## LOC100305556 (60S ribosomal protein L22-2) in Glycine max

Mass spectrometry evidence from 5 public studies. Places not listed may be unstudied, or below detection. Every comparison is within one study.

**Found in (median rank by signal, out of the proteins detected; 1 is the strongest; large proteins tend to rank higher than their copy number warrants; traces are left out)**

* root; #290 of 5500 (1 study)
* leaf; #980 of 7200 (1 study)
* alternative protein food; #910 of 4300 (1 study)
* seed; #1000 of 3500 (1 study)
* radicle; #1300 of 3100 (1 study)